# Protein composition of decellularized pig small intestine extracellular matrix hydrogel (1 to 159 of 319)

Small intestine from pigs was decellularized and the remaining extracellular matrix was solubilized into a hydrogel intended as a tissue-matched substitute for Matrigel in intestinal organoid culture. Decellularization removes most, but rarely all, cellular material, so matrix proteins are measured alongside leftover cellular ones. The hydrogel was profiled by label-free mass spectrometry.

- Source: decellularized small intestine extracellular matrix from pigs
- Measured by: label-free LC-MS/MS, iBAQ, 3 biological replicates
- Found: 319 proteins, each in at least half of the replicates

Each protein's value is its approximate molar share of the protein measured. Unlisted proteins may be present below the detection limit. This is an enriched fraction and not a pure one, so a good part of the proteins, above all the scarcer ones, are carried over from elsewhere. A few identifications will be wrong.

Collagen type VI alpha 1 chain (LOC100623720): 110000 ppm; Histone H4 (P62802): 85000 ppm; Collagen type VI alpha 2 chain (COL6A2): 85000 ppm; Uncharacterized protein (COL6A3): 62000 ppm; Decorin (DCN): 39000 ppm; Histone H3.3 (H3-3A): 35000 ppm; Histone H2A (HIST2H2AC): 28000 ppm; Uncharacterized protein (ASPN): 26000 ppm; Uncharacterized protein (LUM): 25000 ppm; Histone H2B (HIST1H2BJ): 23000 ppm; Actin alpha 2 (ACTA2): 21000 ppm; C-type lectin domain-containing protein (LOC110255185): 21000 ppm; Desmin (DES): 19000 ppm; Uncharacterized protein (TPM2): 19000 ppm; Fibrillin-1 (FBN1): 18000 ppm; Uncharacterized protein (COL6A5): 16000 ppm; Uncharacterized protein (FGG): 12000 ppm; Uncharacterized protein (ACTG1): 12000 ppm.
14-3-3zeta (YWHAZ): 11000 ppm; Elongation factor 1-alpha (EEF1A1): 11000 ppm; Uncharacterized protein (POSTN): 10000 ppm; Hemoglobin subunit beta (HBB): 9700 ppm; Tubulin alpha-1B chain (TUBA1B): 9100 ppm; Uncharacterized protein (PRELP): 8900 ppm; Fibrinogen beta chain (FGB): 8500 ppm; Tropomyosin alpha-3 chain (TPM3): 8400 ppm; C-type lectin domain-containing protein (LOC110259263): 8200 ppm; Biglycan (BGN): 7900 ppm; Fibrinogen alpha chain (FGA): 7500 ppm; Non-secretory ribonuclease (LOC102163838): 7500 ppm; Calponin-1 (CNN1): 7100 ppm; Histone cluster 1 H1 family member e (HIST1H1E): 6500 ppm; Dermatopontin (DPT): 5700 ppm; Tropomyosin alpha-4 chain (TPM4): 5200 ppm; Transgelin (TAGLN): 4800 ppm; Heat shock protein beta-1 (HSPB1): 4500 ppm.
High mobility group protein B1 (HMGB1): 4300 ppm; Uncharacterized protein (COL14A1): 4200 ppm; Transforming growth factor-beta-induced protein ig-h3 (TGFBI): 4200 ppm; Uncharacterized protein (LOC100517188): 4100 ppm; Uncharacterized protein (TGM2): 4100 ppm; Lysozyme C-1 (LYZ): 4000 ppm; Prelamin-A/C (LMNA): 3800 ppm; Uncharacterized protein (COL1A1): 3600 ppm; Uncharacterized protein (FLNA): 3400 ppm; Uncharacterized protein (HNRNPK): 3300 ppm; Uncharacterized protein (CSRP1): 3200 ppm; Tropomyosin alpha-1 chain (TPM1): 3000 ppm; Tubulin beta chain (TUBB4B): 3000 ppm; Vimentin (VIM): 2900 ppm; Uncharacterized protein (EMILIN1): 2900 ppm; Hemoglobin subunit alpha (HBA): 2800 ppm; Glyceraldehyde-3-phosphate dehydrogenase (GAPDH): 2800 ppm; Uncharacterized protein (FHL1): 2500 ppm.
Uncharacterized protein (ELN): 2400 ppm; Uncharacterized protein (SRSF3): 2300 ppm; Uncharacterized protein (HSPG2): 2300 ppm; Myosin light polypeptide 6 (MYL6): 2100 ppm; Uncharacterized protein (NCL): 2000 ppm; Uncharacterized protein (PCBP1): 1900 ppm; Uncharacterized protein (HSPB6): 1900 ppm; Uncharacterized protein (YWHAE): 1800 ppm; Heat shock protein HSP 90-alpha (HSP90AA1): 1800 ppm; Uncharacterized protein (ANP32A): 1800 ppm; Cofilin-1 (CFL1): 1700 ppm; Uncharacterized protein (FN1): 1600 ppm; Myosin-11 (MYH11): 1600 ppm; Uncharacterized protein (CALM2): 1600 ppm; Galectin-4 (LGALS4): 1600 ppm; Uncharacterized protein (YWHAG): 1500 ppm; Tubulin beta chain (TUBB): 1500 ppm; Uncharacterized protein (SET): 1400 ppm.
Protein WAP-3 (Q29126): 1400 ppm; Uncharacterized protein (HNRNPA2B1): 1400 ppm; Apolipoprotein A-I (APOA1): 1300 ppm; Uncharacterized protein (TINAGL1): 1300 ppm; Uncharacterized protein (LAMC1): 1300 ppm; Uncharacterized protein (PRDX1): 1200 ppm; Uncharacterized protein (DPYSL2): 1200 ppm; Albumin (ALB): 1200 ppm; Uncharacterized protein (PDLIM7): 1200 ppm; Large ribosomal subunit protein eL18 (RPL18): 1100 ppm; Uncharacterized protein (PTGES3): 1100 ppm; Uncharacterized protein (RPL12): 1000 ppm; Talin-1 (TLN1): 1000 ppm; Uncharacterized protein (MFAP4): 1000 ppm; Pentaxin (LOC100517891): 980 ppm; Uncharacterized protein (YWHAB): 970 ppm; 60S ribosomal protein L27a (RPL27A): 950 ppm; Protein S100-A11 (S100A11): 940 ppm.
Protein phosphatase 1 regulatory subunit 1B (PPP1R1B): 940 ppm; Myosin regulatory light polypeptide 9 (MYL9): 930 ppm; Uncharacterized protein (PLD3): 920 ppm; Creatine kinase B-type (CKB): 890 ppm; Uncharacterized protein (YWHAQ): 880 ppm; Glutathione S-transferase alpha M14 (GSTA1): 870 ppm; Heterogeneous nuclear ribonucleoprotein U (HNRNPU): 860 ppm; Galectin (LGALS3): 860 ppm; Peroxiredoxin-2 (PRDX2): 850 ppm; Uncharacterized protein (HNRNPF): 850 ppm; Heat shock 70 kDa protein 1B (HSPA1B/HSPA1A/HSPA6): 850 ppm; 60S ribosomal protein L7a (RPL7A): 780 ppm; Uncharacterized protein (LPP): 720 ppm; Uncharacterized protein (YWHAH): 710 ppm; Apoptosis-associated speck-like protein containing a CARD (ASC): 700 ppm; Vinculin (VCL): 700 ppm; Eukaryotic translation initiation factor 6 (EIF6): 690 ppm; Uncharacterized protein (PCBP2): 680 ppm.
Uncharacterized protein (CALD1): 680 ppm; Uncharacterized protein (NID1): 680 ppm; Galectin-1 (LGALS1): 670 ppm; Serine/arginine-rich splicing factor 1 (SRSF1): 670 ppm; Apolipoprotein A-IV (APOA4): 650 ppm; Collagen type VI alpha 6 chain (COL6A6): 640 ppm; Peptidyl-prolyl cis-trans isomerase A (PPIA): 640 ppm; Annexin A2 (ANXA2): 640 ppm; Large ribosomal subunit protein eL14 (RPL14): 620 ppm; Uncharacterized protein (DPYSL3): 610 ppm; Polyadenylate-binding protein (PABPC1): 590 ppm; Uncharacterized protein (OLFML1): 590 ppm; Uncharacterized protein (COL12A1): 590 ppm; Resistin (RETN): 580 ppm; Uncharacterized protein (FBLN5): 580 ppm; Small nuclear ribonucleoprotein Sm D3 (SNRPD3): 580 ppm; Uncharacterized protein (LAMA5): 570 ppm; Small ribosomal subunit protein uS10 (RPS20): 560 ppm.
Ig-like domain-containing protein (A0A287B9X9): 560 ppm; Uncharacterized protein (K7GRG9): 550 ppm; Small ribosomal subunit protein uS2 (RPSA): 530 ppm; Uncharacterized protein (CAVIN1): 530 ppm; Uncharacterized protein (LAMB2): 520 ppm; Uncharacterized protein (TPPP3): 520 ppm; Uncharacterized protein (EFEMP1): 520 ppm; Large ribosomal subunit protein eL27 (RPL27): 510 ppm; Uncharacterized protein (ZYX): 510 ppm; Uncharacterized protein (SORBS1): 500 ppm; Complement C3 (C3): 500 ppm; Uncharacterized protein (ACTN1): 500 ppm; Glutathione peroxidase 1 (GPX1): 500 ppm; Sorbin and SH3 domain-containing protein 2 (SORBS2): 490 ppm; Myosin light chain 12A (LOC733637): 490 ppm; Histone H2A (LOC100512448): 470 ppm; Ig-like domain-containing protein (A0A287BAB3): 440 ppm; Galectin (LGALS2): 430 ppm.
Uncharacterized protein (I3LPY1): 430 ppm; Septin-2 (SEPT2): 430 ppm; Tenascin (TNC): 420 ppm; Uncharacterized protein (TGFB1I1): 420 ppm; Septin (SEPT7): 410 ppm; Uncharacterized protein (VASP): 400 ppm; Cytochrome c (CYCS): 370 ppm; Uncharacterized protein (RPL30): 370 ppm; Uncharacterized protein (NPM1): 360 ppm; Uncharacterized protein (HSPA8): 360 ppm; Cytochrome c oxidase subunit (COX6B): 360 ppm; 40S ribosomal protein S8 (RPS8): 360 ppm; Microtubule-associated protein RP/EB family member 1 (MAPRE1): 360 ppm; Large ribosomal subunit protein eL6 (RPL6): 350 ppm; Transgelin (TAGLN2): 340 ppm.

Collagen VI chains and decorin rank near the top together with the small leucine-rich proteoglycans asporin and lumican. Histones H4, H3.3, H2A and H2B, smooth-muscle proteins such as desmin and calponin, and fibrinogen chains and haemoglobin beta are also prominent, reflecting residual nuclei, the muscular layers of the gut wall and trapped blood.